Equus caballus CROCC Ciliary rootlet coiled-coil, rootletin

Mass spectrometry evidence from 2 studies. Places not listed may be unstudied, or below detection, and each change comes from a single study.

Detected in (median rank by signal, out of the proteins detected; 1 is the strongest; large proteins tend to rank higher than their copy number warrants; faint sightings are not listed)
* right atrium  rank 1600 of 3000 (1 study)
* left ventricle  rank 1600 of 2700 (1 study)
* left atrium  rank 2200 of 3800 (2 studies, 1400 to 3100)